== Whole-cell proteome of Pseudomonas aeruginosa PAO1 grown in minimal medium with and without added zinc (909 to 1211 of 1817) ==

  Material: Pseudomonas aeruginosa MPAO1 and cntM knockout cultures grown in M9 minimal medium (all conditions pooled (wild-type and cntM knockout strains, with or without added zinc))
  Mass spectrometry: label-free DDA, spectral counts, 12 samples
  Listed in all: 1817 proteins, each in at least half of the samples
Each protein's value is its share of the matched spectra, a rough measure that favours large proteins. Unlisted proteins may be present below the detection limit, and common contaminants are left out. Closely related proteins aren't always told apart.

Phosphatidylserine decarboxylase proenzyme (psd): 120 ppm, found in 11 of 12; Thymidylate synthase (thyA): 120 ppm; Phosphoheptose isomerase (gmhA): 120 ppm; Flagellar motor switch protein FliN (fliN): 120 ppm; tRNA pseudouridine synthase B (truB): 120 ppm, found in 11 of 12; Glycerol-3-phosphate acyltransferase (plsB): 120 ppm; TonB-dependent receptor (NP_251601.1): 120 ppm, found in 7 of 12; hypothetical protein PA0315 (NP_249006.1): 120 ppm; Type IV pilus assembly protein PilF (pilF): 120 ppm; acetyl-CoA acetyltransferase (NP_253473.1): 120 ppm, found in 10 of 12; hypothetical protein PA0759 (NP_249450.1): 120 ppm; Porphobilinogen deaminase (hemC): 120 ppm; cystathionine gamma-lyase (NP_249091.1): 120 ppm; hypothetical protein PA4459 (NP_253149.1): 120 ppm; TonB-dependent receptor (NP_250612.1): 120 ppm, found in 6 of 12; hypothetical protein PA3017 (NP_251707.1): 120 ppm; ABC transporter ATP-binding protein (NP_253939.1): 120 ppm, found in 11 of 12; hypothetical protein PA0388 (NP_249079.1): 120 ppm, found in 11 of 12; Beta-hexosaminidase (nagZ): 120 ppm, found in 11 of 12; bifunctional riboflavin kinase/FMN adenylyltransferase (NP_253251.1): 120 ppm; Pyridoxine 5'-phosphate synthase (pdxJ): 120 ppm, found in 11 of 12; hypothetical protein PA0586 (NP_249277.1): 110 ppm, found in 9 of 12; osmolarity response regulator (NP_253887.1): 110 ppm, found in 11 of 12; HTH-type transcriptional regulator GntR (gntR): 110 ppm, found in 10 of 12; penicillin-binding protein 1B (NP_253388.1): 110 ppm; cell division protein FtsX (NP_249066.1): 110 ppm; Probable protein kinase UbiB (ubiB): 110 ppm, found in 11 of 12.
hypothetical protein PA0354 (NP_249045.1): 110 ppm; sensor histidine kinase MifS (NP_253543.1): 110 ppm, found in 11 of 12; cbb3-type cytochrome C oxidase subunit I (NP_250248.1): 110 ppm; Fe/S biogenesis protein NfuA (nfuA): 110 ppm; 2-C-methyl-D-erythritol 2,4-cyclodiphosphate synthase (NP_252317.1): 110 ppm; adenylosuccinate lyase (NP_252206.1): 110 ppm, found in 9 of 12; Alkyl hydroperoxide reductase subunit F (ahpF): 110 ppm; resistance-nodulation-cell division (RND) efflux membrane fusion protein (NP_248846.1): 110 ppm; Uncharacterized isomerase PA2770 (PA2770): 110 ppm; glycine cleavage system protein T2 (NP_251132.1): 110 ppm, found in 10 of 12; Succinylglutamate desuccinylase (astE): 110 ppm, found in 11 of 12; hypothetical protein PA3533 (NP_252223.1): 110 ppm, found in 11 of 12; peptidase (NP_254127.1): 110 ppm, found in 9 of 12; adenylosuccinate lyase (NP_252207.1): 110 ppm, found in 11 of 12; ABC transporter ATP-binding protein (NP_253596.1): 110 ppm; Bifunctional protein FolD (folD): 110 ppm; 3-methyl-2-oxobutanoate hydroxymethyltransferase (NP_253417.1): 110 ppm; cytochrome C (NP_250956.1): 110 ppm, found in 10 of 12; GTP cyclohydrolase 1 2 (folE2): 110 ppm, found in 11 of 12; hypothetical protein PA4918 (NP_253605.1): 110 ppm, found in 11 of 12; transporter TatC (NP_253757.1): 110 ppm; Probable 3-mercaptopyruvate sulfurtransferase (sseA): 110 ppm, found in 11 of 12; hypothetical protein PA0919 (NP_249610.1): 110 ppm; hypothetical protein PA3208 (NP_251898.1): 110 ppm, found in 11 of 12; tRNA-2-methylthio-N(6)-dimethylallyladenosine synthase (miaB): 110 ppm; Translation initiation factor IF-1 (infA): 110 ppm, found in 11 of 12; hypothetical protein PA2582 (NP_251272.1): 110 ppm.
hypothetical protein PA5459 (NP_254146.1): 110 ppm, found in 11 of 12; hypothetical protein PA5248 (NP_253935.1): 110 ppm; Pantothenate synthetase (panC): 110 ppm; glutathione S-transferase (NP_251503.1): 110 ppm; hypothetical protein PA0469 (NP_249160.1): 100 ppm; Phosphopantetheine adenylyltransferase (coaD): 100 ppm, found in 10 of 12; Na(+)/H(+) antiporter NhaB (nhaB): 100 ppm; Transcription antitermination protein NusB (nusB): 100 ppm, found in 10 of 12; adenosine diphosphate sugar pyrophosphatase (NP_253658.1): 100 ppm, found in 10 of 12; hypothetical protein PA3819 (NP_252508.1): 100 ppm; Dual-action ribosomal maturation protein DarP (darP): 100 ppm; Ribosomal large subunit pseudouridine synthase C (rluC): 100 ppm; N5-carboxyaminoimidazole ribonucleotide synthase (purK): 100 ppm; Imidazole glycerol phosphate synthase subunit HisH 1 (hisH1): 100 ppm; sodium:alanine symporter (NP_251223.1): 100 ppm; DNA mismatch repair protein MutL (mutL): 100 ppm, found in 11 of 12; hypothetical protein PA0653 (NP_249344.1): 100 ppm; Ribosomal RNA small subunit methyltransferase A (rsmA): 100 ppm, found in 11 of 12; Siroheme synthase (cysG): 100 ppm, found in 11 of 12; Cytochrome c-type biogenesis protein CcmF (ccmF): 100 ppm; acyl-CoA dehydrogenase (NP_249198.1): 100 ppm; hypoxanthine-guanine phosphoribosyltransferase (NP_253334.1): 100 ppm, found in 11 of 12; 5-methyltetrahydropteroyltriglutamate--homocysteine methyltransferase (metE): 100 ppm, found in 11 of 12; short-chain dehydrogenase (NP_249714.1): 100 ppm; Orotate phosphoribosyltransferase (pyrE): 100 ppm, found in 11 of 12; short-chain dehydrogenase (NP_252020.1): 100 ppm, found in 6 of 12; ABC transporter (NP_250501.1): 100 ppm.
cis-aconitate porin OpdH (NP_249446.1): 100 ppm; Peptide methionine sulfoxide reductase MsrA (msrA): 100 ppm, found in 10 of 12; Probable GTP-binding protein EngB (engB): 100 ppm, found in 11 of 12; N-acetyl-D-glucosamine phosphotransferase system transporter (NP_252449.1): 100 ppm, found in 11 of 12; oligopeptidase (NP_249995.1): 100 ppm; hypothetical protein PA3931 (NP_252620.1): 100 ppm, found in 10 of 12; Response regulator protein PilR (pilR): 99 ppm; short-chain dehydrogenase (NP_252117.1): 99 ppm; Cell division topological specificity factor (minE): 99 ppm, found in 11 of 12; epimerase (NP_252757.1): 99 ppm, found in 11 of 12; hypothetical protein PA0563 (NP_249254.1): 99 ppm; phosphomethylpyrimidine kinase (NP_252664.1): 99 ppm; tRNA-cytidine(32) 2-sulfurtransferase (ttcA): 98 ppm, found in 11 of 12; 3-hydroxyacyl-CoA dehydrogenase (NP_250428.1): 98 ppm, found in 11 of 12; hypothetical protein PA2540 (NP_251230.1): 98 ppm, found in 9 of 12; GDP-mannose 4,6-dehydratase (gmd): 98 ppm; Probable D-serine dehydratase (dsdA): 98 ppm; type VI secretion protein IcmF (NP_248767.1): 98 ppm, found in 11 of 12; choline transporter (NP_253978.1): 98 ppm, found in 11 of 12; hypothetical protein PA1494 (NP_250185.1): 98 ppm, found in 11 of 12; hypothetical protein PA5496 (NP_254183.1): 97 ppm; Hydrogen cyanide synthase subunit HcnB (hcnB): 97 ppm, found in 6 of 12; hypothetical protein PA1483a (YP_008719744.1): 97 ppm; D-erythrose 4-phosphate dehydrogenase (NP_249242.1): 96 ppm, found in 11 of 12; ABC transporter ATP-binding protein (NP_250498.1): 96 ppm, found in 11 of 12; hypothetical protein PA4636 (NP_253326.1): 95 ppm, found in 11 of 12; NADH-quinone oxidoreductase subunit A (NP_251327.1): 95 ppm.
protease (NP_250523.1): 95 ppm; hypothetical protein PA5137 (NP_253824.1): 95 ppm, found in 10 of 12; hypothetical protein PA2734 (NP_251424.1): 95 ppm, found in 11 of 12; carbonic anhydrase (NP_253365.1): 94 ppm, found in 10 of 12; ABC transporter ATP-binding protein (NP_251502.1): 94 ppm, found in 9 of 12; hypothetical protein PA4739 (NP_253427.1): 94 ppm; pyridine nucleotide transhydrogenase subunit beta (NP_248887.1): 94 ppm; low specificity l-threonine aldolase (NP_254100.1): 94 ppm, found in 10 of 12; LexA repressor (lexA): 94 ppm; acyl-CoA synthetase (NP_252549.1): 94 ppm; hypothetical protein PA3214 (NP_251904.1): 94 ppm, found in 11 of 12; hypothetical protein PA4476 (NP_253166.1): 93 ppm; Ribosomal protein uL3 glutamine methyltransferase (prmB): 93 ppm; acyl-CoA thioesterase (NP_249140.1): 93 ppm; Acireductone dioxygenase (mtnD): 93 ppm; Ribonuclease T (rnt): 93 ppm; dipeptide ABC transporter substrate-binding protein (NP_254004.1): 92 ppm, found in 11 of 12; glycine betaine transmethylase (NP_251772.1): 92 ppm; organic hydroperoxide resistance protein (NP_251540.1): 92 ppm; hypothetical protein PA5378 (NP_254065.1): 92 ppm; Sec-independent protein translocase protein TatA (tatA): 92 ppm; hypothetical protein PA3302 (NP_251992.1): 91 ppm, found in 11 of 12; hypothetical protein PA2982 (NP_251672.1): 91 ppm; hypothetical protein PA1894 (NP_250585.1): 91 ppm, found in 8 of 12; hypothetical protein PA1842 (NP_250533.1): 91 ppm; hypothetical protein PA4065 (NP_252754.1): 91 ppm, found in 8 of 12; resistance-nodulation-cell division (RND) efflux membrane fusion protein (NP_248847.1): 91 ppm.
Protein GrpE (grpE): 90 ppm, found in 10 of 12; glutamine synthetase (NP_248989.1): 90 ppm, found in 10 of 12; hypothetical protein PA0793 (NP_249484.1): 90 ppm; isovaleryl-CoA dehydrogenase (NP_250705.1): 90 ppm; Endolytic peptidoglycan transglycosylase RlpA (rlpA): 90 ppm; oxidoreductase (NP_251069.1): 90 ppm; Lysine decarboxylase LdcA (ldcA): 90 ppm; Flagellar M-ring protein (fliF): 90 ppm, found in 11 of 12; hypothetical protein PA5422 (NP_254109.1): 90 ppm; short-chain dehydrogenase (NP_250519.1): 89 ppm; Corrinoid adenosyltransferase (cobO): 89 ppm; lipopolysaccharide biosynthetic protein LpxO (NP_253202.1): 89 ppm; hypothetical protein PA0758 (NP_249449.1): 88 ppm, found in 11 of 12; hypothetical protein PA3698 (NP_252388.1): 88 ppm; Ribose-5-phosphate isomerase A (rpiA): 88 ppm; hypothetical protein PA0541 (NP_249232.1): 88 ppm; bifunctional proline dehydrogenase/pyrroline-5-carboxylate dehydrogenase (NP_249473.1): 88 ppm; UPF0313 protein PA4928 (PA4928): 88 ppm, found in 11 of 12; Protein NirF (nirF): 87 ppm, found in 10 of 12; Arginine N-succinyltransferase subunit alpha (astA): 87 ppm; hypothetical protein PA5001 (NP_253688.1): 87 ppm, found in 11 of 12; Arabinose 5-phosphate isomerase KdsD (kdsD): 86 ppm, found in 11 of 12; hypothetical protein PA2988 (NP_251678.1): 86 ppm; FAD-dependent monooxygenase (NP_252018.1): 86 ppm, found in 6 of 12; 3-oxoacyl-ACP synthase III (NP_252023.1): 86 ppm, found in 6 of 12; 2-hydroxyacid dehydrogenase (NP_250953.1): 86 ppm, found in 10 of 12; ABC transporter ATP-binding protein (NP_253597.1): 86 ppm.
hypothetical protein PA2229 (NP_250919.1): 86 ppm, found in 10 of 12; hypothetical protein PA3199 (NP_251889.1): 86 ppm, found in 11 of 12; hypothetical protein PA2581 (NP_251271.1): 85 ppm, found in 9 of 12; adhesin (NP_254185.1): 85 ppm; UDP-N-acetylglucosamine--N-acetylmuramyl-(pentapeptide) pyrophosphoryl-undecaprenol N-acetylglucosamine transferase (murG): 85 ppm, found in 10 of 12; Adenine phosphoribosyltransferase (apt): 84 ppm, found in 11 of 12; ABC transporter ATP-binding protein (NP_254063.1): 84 ppm, found in 10 of 12; Holliday junction branch migration complex subunit RuvA (ruvA): 84 ppm, found in 10 of 12; transcriptional regulator (NP_254186.1): 83 ppm, found in 11 of 12; hypothetical protein PA4487 (NP_253177.1): 83 ppm; Acyl-homoserine lactone acylase QuiP (quiP): 83 ppm, found in 11 of 12; tRNA uridine 5-carboxymethylaminomethyl modification enzyme MnmG (mnmG): 83 ppm, found in 10 of 12; hypothetical protein PA4851 (NP_253538.1): 83 ppm, found in 9 of 12; Protein ApaG (apaG): 82 ppm; hypothetical protein PA0038 (NP_248728.1): 82 ppm, found in 11 of 12; potassium transporter inner membrane associated protein (NP_248706.1): 82 ppm, found in 9 of 12; Probable FAD-dependent oxidoreductase PA4991 (PA4991): 82 ppm; two-component response regulator (NP_253530.1): 82 ppm, found in 11 of 12; cell division protein FtsE (NP_249065.1): 82 ppm, found in 9 of 12; hypothetical protein PA2971 (NP_251661.1): 81 ppm; Ribosome maturation factor RimP (rimP): 81 ppm, found in 9 of 12; exonuclease I (NP_253006.1): 81 ppm, found in 10 of 12; ferric iron-binding periplasmic protein HitA (NP_253376.1): 81 ppm, found in 10 of 12; hypothetical protein PA1766 (NP_250457.1): 81 ppm, found in 9 of 12; D-alanine--D-alanine ligase B (ddlB): 81 ppm, found in 11 of 12; hypothetical protein PA5113 (NP_253800.1): 81 ppm, found in 11 of 12; homoserine O-acetyltransferase (NP_249081.1): 81 ppm.
phosphodiesterase (NP_251680.1): 80 ppm, found in 11 of 12; exonuclease III (NP_251235.1): 80 ppm, found in 11 of 12; Flavohemoprotein (hmp): 80 ppm, found in 9 of 12; hypothetical protein PA0902 (NP_249593.1): 80 ppm, found in 11 of 12; Aspartate 1-decarboxylase (panD): 80 ppm; methylcrotonyl-CoA carboxylase subunit alpha (NP_250702.1): 79 ppm; AMP nucleosidase (NP_252659.1): 79 ppm; hypothetical protein PA3054 (NP_251744.1): 79 ppm, found in 10 of 12; Anthranilate phosphoribosyltransferase (trpD): 79 ppm, found in 11 of 12; UDP-N-acetylmuramate:L-alanyl-gamma-D-glutamyl-meso-diaminopimelate ligase (NP_252709.1): 79 ppm, found in 8 of 12; hypothetical protein PA0359 (NP_249050.1): 79 ppm; Uncharacterized protein PA2604 (PA2604): 79 ppm; Uncharacterized PhzA/B-like protein PA3332 (PA3332): 79 ppm, found in 6 of 12; ABC transporter ATP-binding protein (NP_249294.1): 78 ppm; transcriptional regulator (NP_252654.1): 78 ppm, found in 11 of 12; resistance-nodulation-cell division (RND) efflux transporter (NP_248848.1): 78 ppm; resistance-nodulation-cell division (RND) efflux transporter (NP_252212.1): 78 ppm, found in 11 of 12; fumarate hydratase (NP_249545.1): 78 ppm, found in 10 of 12; L-aspartate oxidase (nadB): 78 ppm; 2,4-dienoyl-CoA reductase (NP_251782.1): 78 ppm, found in 11 of 12; transcriptional regulator (NP_253988.1): 77 ppm; hypothetical protein PA2986 (NP_251676.1): 77 ppm; Glutathione-independent formaldehyde dehydrogenase (fdhA): 77 ppm; Outer-membrane lipoprotein LolB (lolB): 77 ppm; acyl-CoA dehydrogenase (NP_252661.1): 77 ppm, found in 10 of 12; hypothetical protein PA0055 (NP_248745.1): 77 ppm; Phosphatidylglycerol--prolipoprotein diacylglyceryl transferase (lgt): 77 ppm.
hypothetical protein PA0318 (NP_249009.1): 77 ppm, found in 11 of 12; Probable malate:quinone oxidoreductase 1 (mqo1): 76 ppm; Nicotinate-nucleotide pyrophosphorylase [carboxylating] (nadC): 75 ppm, found in 11 of 12; Erythronate-4-phosphate dehydrogenase (pdxB): 75 ppm; alpha-1,6-rhamnosyltransferase MigA (NP_249396.1): 75 ppm; hypothetical protein PA3697 (NP_252387.1): 75 ppm; Flagellar P-ring protein (flgI): 75 ppm; hypothetical protein PA1913 (NP_250603.1): 75 ppm, found in 11 of 12; hypothetical protein PA5335 (NP_254022.1): 75 ppm, found in 10 of 12; hypothetical protein PA4015 (NP_252704.1): 75 ppm, found in 11 of 12; 2-ketogluconate transporter (NP_250952.1): 75 ppm; hypothetical protein PA3787 (NP_252476.1): 75 ppm; Polyamine aminopropyltransferase 2 (speE2): 74 ppm, found in 9 of 12; acyl-CoA thioesterase (NP_254058.1): 74 ppm, found in 10 of 12; beta-glucosidase (NP_250417.1): 74 ppm; hypothetical protein PA1440 (NP_250131.1): 74 ppm, found in 10 of 12; MFS dicarboxylate transporter (NP_254217.1): 73 ppm, found in 9 of 12; Cytochrome c-type biogenesis protein CcmE (ccmE): 73 ppm; transcriptional regulator (NP_251915.1): 73 ppm, found in 10 of 12; Thiol:disulfide interchange protein DsbD 1 (dsbD1): 73 ppm; ABC transporter ATP-binding protein (NP_253761.1): 73 ppm; cbb3-type cytochrome C oxidase subunit I (NP_252822.1): 73 ppm, found in 6 of 12; C4-dicarboxylate transport transcriptional regulatory protein DctD (dctD): 73 ppm, found in 10 of 12; hypothetical protein PA3483 (NP_252173.1): 72 ppm, found in 11 of 12; tonB-dependent receptor (NP_249962.1): 72 ppm; Type VI secretion system sheath protein TssB1 (tssB1): 72 ppm, found in 9 of 12; hypothetical protein PA1288 (NP_249979.1): 72 ppm.
hypothetical protein PA4394 (NP_253084.1): 72 ppm, found in 10 of 12; ABC transporter permease (NP_253762.1): 72 ppm; rod shape-determining protein MreC (NP_253170.1): 72 ppm, found in 11 of 12; Methyl-accepting chemotaxis protein McpN (mcpN): 71 ppm, found in 10 of 12; NADH dehydrogenase (NP_253228.1): 71 ppm, found in 10 of 12; Sensor histidine kinase GtrS (gtrS): 71 ppm, found in 10 of 12; Type VI secretion system baseplate component TssK1 (tssK1): 71 ppm, found in 10 of 12; riboflavin synthase subunit alpha (NP_252744.1): 70 ppm; Bacterial ferritin (ftnA): 70 ppm, found in 10 of 12; enolase-phosphatase (NP_250376.1): 70 ppm; hypothetical protein PA5285 (NP_253972.1): 70 ppm; High-affinity branched-chain amino acid transport ATP-binding protein BraG (braG): 70 ppm; major facilitator superfamily transporter (NP_252923.1): 70 ppm; tRNA uridine(34) hydroxylase (trhO): 70 ppm; hypothetical protein PA0128 (NP_248818.1): 70 ppm; short-chain dehydrogenase (NP_254208.1): 70 ppm, found in 11 of 12; chaperone (NP_251415.1): 70 ppm, found in 10 of 12; ATP-dependent protease subunit HslV (hslV): 69 ppm, found in 11 of 12; biofilm formation protein PslA (NP_250921.1): 69 ppm, found in 11 of 12; hypothetical protein PA2705 (NP_251395.1): 69 ppm, found in 10 of 12; Methyl-accepting chemotaxis protein McpB (mcpB): 69 ppm, found in 8 of 12; hypothetical protein PA3084 (NP_251774.1): 68 ppm, found in 11 of 12; DNA-binding response regulator MifR (NP_254198.1): 68 ppm, found in 11 of 12; hypothetical protein PA4722 (NP_253410.1): 68 ppm, found in 11 of 12; geranyl-CoA carboxylase subunit alpha (NP_251581.1): 68 ppm, found in 11 of 12; ABC transporter ATP-binding protein/permease (NP_253918.1): 68 ppm, found in 9 of 12; Cyclic-di-GMP receptor FimW (fimW): 68 ppm, found in 11 of 12.
hypothetical protein PA1005 (NP_249696.1): 68 ppm, found in 10 of 12; carboxylesterase (NP_252548.1): 68 ppm, found in 11 of 12; hypothetical protein PA5138 (NP_253825.1): 68 ppm, found in 10 of 12; Periplasmic nitrate reductase (napA): 68 ppm, found in 10 of 12; hypothetical protein PA3238 (NP_251928.1): 67 ppm; lytic transglycosylase (NP_251710.1): 67 ppm, found in 11 of 12; hypothetical protein PA4458 (NP_253148.1): 67 ppm, found in 11 of 12; copper resistance protein B (NP_250754.1): 67 ppm, found in 11 of 12; Ribosomal RNA large subunit methyltransferase E (rlmE): 67 ppm, found in 10 of 12; 3-deoxy-manno-octulosonate cytidylyltransferase (kdsB): 67 ppm; NAD kinase (nadK): 67 ppm, found in 11 of 12; N-acetylmuramoyl-L-alanine amidase (NP_253634.1): 66 ppm, found in 11 of 12; recombination factor protein RarA (NP_251303.1): 66 ppm, found in 10 of 12; aldolase (NP_251533.1): 66 ppm; Uroporphyrinogen decarboxylase (hemE): 66 ppm, found in 11 of 12; Prepilin leader peptidase/N-methyltransferase (pilD): 66 ppm; Ribonuclease P protein component (rnpA): 66 ppm; Bifunctional protein PyrR (pyrR): 65 ppm, found in 9 of 12; hypothetical protein PA0039 (NP_248729.1): 65 ppm, found in 10 of 12; hypothetical protein PA3691 (NP_252381.1): 65 ppm, found in 10 of 12; DNA repair protein RadA (radA): 65 ppm; hypothetical protein PA1677 (NP_250368.1): 64 ppm, found in 10 of 12; two-component response regulator (NP_254051.1): 64 ppm, found in 10 of 12; Ditrans,polycis-undecaprenyl-diphosphate synthase ((2E,6E)-farnesyl-diphosphate specific) (uppS): 64 ppm, found in 11 of 12; hypothetical protein PA3093 (NP_251783.1): 64 ppm, found in 11 of 12; Type II secretion system core protein G (xcpT): 64 ppm, found in 10 of 12; resistance-nodulation-cell division (RND) efflux membrane fusion protein (NP_252213.1): 64 ppm, found in 9 of 12.
HTH-type transcriptional regulator HexR (hexR): 64 ppm; Two-component sensor PhoQ (phoQ): 64 ppm; hypothetical protein PA0165 (NP_248855.1): 64 ppm, found in 10 of 12; metallo-oxidoreductase (NP_252457.1): 64 ppm, found in 11 of 12; Succinyl-diaminopimelate desuccinylase (dapE): 64 ppm, found in 11 of 12; Pyocin-S2 immunity protein (imm2): 64 ppm, found in 8 of 12.